**Atp6v1h V-type proton ATPase subunit H, Mus musculus (entries 1 to 231 of 463)**

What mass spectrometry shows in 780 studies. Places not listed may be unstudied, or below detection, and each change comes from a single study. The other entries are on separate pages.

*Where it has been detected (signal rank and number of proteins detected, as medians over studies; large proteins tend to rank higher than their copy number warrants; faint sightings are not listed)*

- dentate gyrus: rank 110 of 3800 (2 studies, 98 to 120)
- hippocampal CA pyramidal cell layer: rank 130 of 3800 (1 study)
- frontal cortex: rank 160 of 4200 (3 studies, 74 to 400)
- midbrain: rank 180 of 5100 (1 study)
- osteoclasts: rank 150 of 3400 (1 study)
- dentate gyrus granule cell layer: rank 170 of 3700 (1 study)
- medial prefrontal cortex: rank 140 of 2400 (1 study)
- corpus callosum: rank 230 of 5100 (2 studies, 190 to 270)
- olfactory bulb: rank 190 of 3600 (3 studies, 86 to 340)
- hippocampal neurons: rank 280 of 7300 (2 studies, 260 to 300)
- prefrontal cortex: rank 260 of 5600 (4 studies, 140 to 500)
- kidney tubules: rank 280 of 6100 (2 studies, 260 to 290)
- mixed forebrain culture: rank 210 of 3300 (1 study)
- brain: rank 240 of 4300 (47 studies, middle half 180 to 410)
- thalamus: rank 270 of 5200 (2 studies, 190 to 360)
- Hoxb8-derived neutrophils: rank 260 of 3900 (1 study)
- neural retina: rank 320 of 6200 (2 studies, 300 to 340)
- ventral tegmental area: rank 240 of 3200 (1 study)
- hippocampus: rank 270 of 4100 (49 studies, middle half 200 to 340)
- adipose tissue: rank 350 of 6500 (1 study)
- striatum: rank 300 of 4700 (11 studies, middle half 260 to 410)
- cerebral cortex: rank 300 of 4400 (16 studies, middle half 220 to 420)
- motor cortex: rank 210 of 2100 (1 study)
- nucleus accumbens: rank 200 of 1700 (4 studies, 170 to 210)
- cortex: rank 260 of 2500 (5 studies, 110 to 390)
- hypothalamus: rank 310 of 3600 (10 studies, middle half 240 to 430)
- macrophages: rank 390 of 5500 (2 studies, 320 to 460)
- caudate putamen: rank 200 of 1500 (1 study)
- cerebellum: rank 310 of 3400 (13 studies, middle half 190 to 490)
- medial forebrain bundle: rank 210 of 1500 (1 study)
- cultured hippocampal neurons: rank 380 of 4400 (1 study)
- ventral mesencephalon: rank 220 of 1500 (1 study)
- preosteoclasts: rank 440 of 5600 (1 study)
- retina: rank 320 of 3000 (16 studies, middle half 270 to 390)
- circle of Willis: rank 370 of 4000 (1 study)
- cone photoreceptors: rank 200 of 1100 (1 study)
- primary neurons: rank 430 of 5000 (2 studies, 420 to 450)
- brainstem: rank 450 of 5000 (2 studies, 370 to 520)
- kidney: rank 440 of 4600 (28 studies, middle half 350 to 520)
- kidney (Mus musculus with Mouse kidney parvovirus): rank 300 of 2100 (1 study)
- spinal cord: rank 380 of 3300 (6 studies, 260 to 590)
- cortico-hippocampal neurons: rank 410 of 3800 (1 study)
- forebrain: rank 460 of 4700 (2 studies, 270 to 640)
- B16 cells: rank 520 of 5600 (1 study)
- hippocampal slice culture: rank 300 of 1800 (1 study)
- bone marrow-derived macrophages (Mus musculus with Mycobacterium avium): rank 340 of 2100 (1 study)
- Hoxb8-derived macrophages: rank 490 of 4300 (1 study)
- bone marrow-derived macrophages: rank 450 of 3600 (13 studies, middle half 420 to 570)
- Purkinje cells: rank 390 of 2600 (1 study)
- cortical neurons: rank 530 of 4900 (9 studies, middle half 410 to 640)
- ML-1 cells: rank 640 of 7000 (1 study)
- N9 microglia: rank 620 of 6300 (1 study)
- cortical neurons (Mus musculus with West Nile virus): rank 540 of 4800 (1 study)
- alveolar macrophages: rank 510 of 4000 (1 study)
- bone marrow-derived dendritic cells: rank 440 of 2900 (2 studies, 350 to 520)
- somatosensory cortex: rank 130 of 250 (1 study)
- peripheral nerve: rank 450 of 2900 (1 study)
- nucleus pulposus: rank 540 of 4300 (1 study)
- bone marrow-derived dendritic cells (Mus musculus with Murine coronavirus): rank 420 of 2600 (1 study)
- rod photoreceptors: rank 270 of 1100 (1 study)
- cultured microglia: rank 750 of 7000 (1 study)
- pulmonary artery smooth muscle cells: rank 430 of 2200 (1 study)
- paw skin: rank 760 of 6900 (2 studies, 730 to 800)
- late 2-cell embryo: rank 670 of 5200 (2 studies, 620 to 720)
- late 1-cell embryo: rank 680 of 5200 (2 studies, 670 to 690)
- γδT17 cells: rank 740 of 6100 (1 study)
- spermatocytes: rank 830 of 7000 (1 study)
- spinal cord macrophages: rank 910 of 8400 (1 study)
- kidney cortex: rank 420 of 1700 (2 studies, 320 to 510)
- gonadal white adipocytes: rank 880 of 7600 (1 study)
- BV-2 cells: rank 790 of 6000 (5 studies, 510 to 1100)
- sciatic nerve: rank 760 of 5500 (6 studies, 610 to 1700)
- germinal vesicle oocytes: rank 630 of 3800 (2 studies, 490 to 770)
- B16-F10 cells: rank 880 of 7400 (1 study)
- AML12 cells: rank 660 of 4100 (3 studies, 610 to 1400)
- Hoxb8 progenitor cells: rank 720 of 4800 (1 study)
- immortalized bone marrow-derived macrophages: rank 700 of 4400 (5 studies, 650 to 2300)
- MII oocytes: rank 770 of 5200 (3 studies, 590 to 790)
- pancreatic islets: rank 810 of 5700 (6 studies, 380 to 940)
- mini-oocytes: rank 840 of 6000 (1 study)
- IMG microglial cells: rank 960 of 7700 (2 studies, 800 to 1100)
- lung fibroblasts: rank 920 of 7100 (1 study)
- pancreatic beta cells: rank 570 of 2700 (2 studies, 490 to 660)
- dorsal root ganglion: rank 1000 of 7900 (3 studies, 570 to 1400)
- suprachiasmatic nucleus: rank 450 of 1500 (1 study)
- NSC-34 cells: rank 930 of 6300 (1 study)
- embryonic cerebral cortex: rank 920 of 6200 (2 studies, 670 to 1200)
- J774A.1 cells: rank 910 of 5900 (1 study)
- MIN6 cells: rank 910 of 5600 (2 studies, 360 to 1500)
- cancer-associated fibroblasts: rank 900 of 5500 (1 study)
- peritoneal macrophages: rank 1000 of 6800 (1 study)
- glomerulus: rank 800 of 4200 (5 studies, 600 to 2400)
- immortalized macrophages: rank 730 of 3400 (2 studies, 640 to 820)
- 3T3-L1 adipocytes: rank 680 of 3000 (1 study)
- liver sinusoidal endothelial cells: rank 1000 of 6500 (1 study)
- blastocyst: rank 840 of 4300 (4 studies, 620 to 1100)
- Hepa 1-6 cells: rank 1100 of 7800 (1 study)
- neuroblastoma tumor: rank 1200 of 8200 (2 studies, 890 to 1500)
- bEnd.3 cells: rank 950 of 5300 (2 studies, 860 to 1000)
- tenocytes: rank 1000 of 6200 (1 study)
- mast cells: rank 1100 of 6600 (1 study)
- forebrain excitatory neurons: rank 940 of 4700 (1 study)
- kidney glomerulus: rank 1300 of 8800 (1 study)
- cortical cultures: rank 910 of 4200 (1 study)
- lens fiber cells: rank 670 of 2300 (1 study)
- BMA3.1A7 cells: rank 1000 of 5500 (1 study)
- lung tumor: rank 1000 of 5000 (2 studies, 800 to 1200)
- podocytes: rank 1000 of 5500 (2 studies, 670 to 1400)
- AML cells: rank 1100 of 5600 (1 study)
- inhibitory forebrain neurons: rank 870 of 3800 (1 study)
- embryo head: rank 1200 of 7400 (1 study)
- liver endothelial cells: rank 920 of 4100 (1 study)
- bone marrow monocytes: rank 930 of 4100 (1 study)
- liver-recruited macrophages: rank 1000 of 4600 (1 study)
- oocytes and preimplantation embryos: rank 760 of 2600 (1 study)
- oocytes: rank 660 of 2000 (8 studies, middle half 540 to 870)
- lung neutrophils: rank 940 of 4000 (2 studies, 790 to 1100)
- glomeruli: rank 1500 of 9700 (1 study)
- splenic red pulp macrophages: rank 1200 of 6400 (1 study)
- lymph node fibroblastic reticular cells: rank 820 of 2800 (1 study)
- RAW264.7 cells: rank 1100 of 4900 (5 studies, 830 to 1400)
- Neuro-2a cells: rank 1400 of 7200 (2 studies, 1200 to 1500)
- brain endothelial cells: rank 1000 of 4300 (5 studies, 530 to 2100)
- EpH4 cells: rank 680 of 1800 (1 study)
- morula: rank 780 of 2400 (4 studies, 660 to 1200)
- alveolar type 2 cells: rank 980 of 3700 (1 study)
- pancreas: rank 1300 of 7000 (3 studies, 1300 to 1900)
- bone marrow neutrophils: rank 1000 of 4000 (3 studies, 910 to 2000)
- GT1-7 cells: rank 990 of 3700 (1 study)
- type II pneumocytes: rank 650 of 1600 (1 study)
- spinal cord neural stem cells: rank 1200 of 5400 (1 study)
- pericytes: rank 1200 of 5000 (1 study)
- 8-cell embryo: rank 730 of 1900 (4 studies, 650 to 830)
- gastruloids: rank 1200 of 5000 (1 study)
- C2C12 cells: rank 1300 of 6100 (2 studies, 1000 to 1600)
- spermatogonia: rank 1300 of 5900 (2 studies, 1200 to 1400)
- reticulocytes: rank 750 of 2000 (1 study)
- full-grown oocytes: rank 960 of 3200 (2 studies, 750 to 1200)
- embryo: rank 1200 of 5400 (2 studies, 710 to 1800)
- NCU10K cells: rank 1000 of 3600 (1 study)
- round spermatids: rank 1300 of 6100 (2 studies, 1000 to 1600)
- 4-cell embryo: rank 710 of 1700 (4 studies, 580 to 810)
- 1-cell embryo: rank 770 of 2000 (2 studies, 700 to 840)
- gonadal adipose tissue: rank 1400 of 6400 (1 study)
- LM3 cells: rank 1300 of 5800 (1 study)
- cortical cultures (Mus musculus with Human alphaherpesvirus 1): rank 1100 of 4100 (1 study)
- neural progenitor cells: rank 1200 of 4600 (2 studies, 970 to 1500)
- MutuDC cells: rank 1500 of 6400 (1 study)
- reprogrammed hepatocytes: rank 1100 of 3800 (1 study)
- RAW264.7 cells (Mus musculus with Streptococcus suis): rank 980 of 2800 (1 study)
- cecal submucosal edema: rank 840 of 2100 (1 study)
- spinal cord stem cell cultures: rank 1300 of 4900 (1 study)
- lung: rank 1400 of 5700 (19 studies, middle half 1200 to 1600)
- thymus: rank 1600 of 7800 (3 studies, 1500 to 1800)
- subcutaneous white adipose tissue: rank 1400 of 6100 (3 studies, 1400 to 1900)
- synovial fluid: rank 820 of 2000 (1 study)
- urine: rank 840 of 2000 (1 study)
- metaphase II oocytes: rank 760 of 1600 (1 study)
- 2-cell embryo: rank 810 of 1800 (2 studies, 730 to 890)
- peritoneal exudate cells: rank 1300 of 4700 (1 study)
- peritoneal mast cells: rank 1400 of 4700 (1 study)
- iKras PDAC cells: rank 1400 of 5100 (1 study)
- fetal liver HSPCs: rank 1200 of 3800 (1 study)
- microglia: rank 1400 of 5200 (9 studies, middle half 860 to 1600)
- aortic arch: rank 830 of 1700 (1 study)
- hepatocellular carcinoma tumor: rank 670 of 1100 (1 study)
- activated splenocytes: rank 1400 of 5000 (1 study)
- cortical astrocytes: rank 1600 of 6500 (1 study)
- brown adipose tissue: rank 1400 of 4600 (9 studies, middle half 1300 to 1900)
- sperm: rank 1400 of 4200 (3 studies, 1100 to 1400)
- gastric epithelial cells: rank 1400 of 4400 (1 study)
- Y1 cells: rank 1200 of 3400 (1 study)
- epididymal white adipose tissue: rank 1600 of 5500 (4 studies, 1000 to 1900)
- testis: rank 1500 of 5200 (9 studies, middle half 1100 to 1800)
- hematopoietic progenitor cells: rank 1700 of 6600 (1 study)
- neural stem cells: rank 1300 of 3600 (4 studies, 950 to 1900)
- spleen: rank 1700 of 6600 (11 studies, middle half 1200 to 2200)
- monocytic MDSCs: rank 930 of 1900 (1 study)
- Ba/F3 cells: rank 1500 of 4900 (3 studies, 1500 to 2800)
- stomach: rank 1900 of 7700 (3 studies, 1600 to 2500)
- lens: rank 1200 of 3100 (2 studies, 1100 to 1300)
- tear fluid: rank 790 of 1300 (2 studies, 550 to 1000)
- subcutaneous adipose tissue: rank 1700 of 6200 (2 studies, 1200 to 2200)
- embryonic stem cells: rank 1600 of 4900 (26 studies, middle half 1300 to 2000)
- activated B cells: rank 2000 of 7800 (2 studies, 1600 to 2300)
- lymph node T cells: rank 1900 of 7000 (1 study)
- blood myeloid cells: rank 1700 of 6000 (1 study)
- intestinal crypts: rank 1400 of 4100 (1 study)
- gonadal white adipose tissue: rank 720 of 1000 (1 study)
- granulosa cells: rank 1300 of 3200 (1 study)
- abscess interface (Mus musculus with Staphylococcus aureus): rank 1100 of 2200 (1 study)
- Th2 cells: rank 1900 of 7200 (2 studies, 1400 to 2400)
- anterior presomitic mesoderm: rank 2000 of 7500 (1 study)
- cortical thymic epithelial cells: rank 1300 of 2900 (1 study)
- leukemia stem cells: rank 1800 of 6100 (2 studies, 1100 to 2500)
- colon epithelial cells: rank 1600 of 4700 (5 studies, 1300 to 1700)
- LLC cells: rank 1700 of 5500 (1 study)
- Paneth cells (Mus musculus with Salmonella enterica): rank 1600 of 4600 (1 study)
- Paneth cells: rank 1600 of 4600 (1 study)
- large intestine: rank 2000 of 7300 (1 study)
- bone marrow: rank 1600 of 4400 (4 studies, 1000 to 1700)
- activated T cells: rank 1100 of 2300 (1 study)
- C2C12 myotubes: rank 1400 of 3700 (4 studies, 1200 to 1900)
- embryonic fibroblasts: rank 1700 of 5300 (24 studies, middle half 1200 to 2600)
- visceral adipose tissue: rank 1900 of 6400 (2 studies, 1200 to 2600)
- glomerular endothelial cells: rank 1500 of 4000 (1 study)
- blood progenitor cells: rank 2200 of 8300 (1 study)
- skin fibroblasts: rank 1800 of 5400 (1 study)
- CD8+ T cells: rank 2000 of 6700 (12 studies, middle half 1800 to 2400)
- back skin: rank 1500 of 3600 (1 study)
- posterior presomitic mesoderm: rank 2100 of 7400 (1 study)
- somites: rank 2200 of 7500 (1 study)
- sublingual gland: rank 1500 of 3900 (1 study)
- astrocytes: rank 2100 of 6800 (2 studies, 1100 to 3000)
- dorsal root ganglion macrophages: rank 1100 of 1900 (1 study)
- submandibular gland: rank 1600 of 3900 (1 study)
- saliva: rank 1300 of 2700 (1 study)
- intestinal organoids: rank 1700 of 4600 (3 studies, 1600 to 2300)
- blood basophils: rank 1600 of 3700 (1 study)
- distal colon: rank 2000 of 6000 (1 study)
- NIH-3T3 cells: rank 1900 of 5300 (6 studies, 1100 to 2500)
- natural killer cells: rank 1800 of 4600 (1 study)
- lung adenocarcinoma cells: rank 1900 of 5500 (1 study)
- thoracic aorta: rank 2300 of 7900 (1 study)
- cytotoxic T cells: rank 2100 of 6600 (5 studies, 2000 to 2800)
- B cells: rank 2000 of 6000 (3 studies, 1700 to 2100)
- CD4+ T cells: rank 2200 of 7100 (7 studies, 1900 to 3300)
- MPC3 cells: rank 1300 of 2500 (1 study)
- pancreatic cancer organoids: rank 1900 of 5100 (1 study)
- MH22a cells: rank 2100 of 6300 (1 study)
- proximal colon: rank 2100 of 5900 (1 study)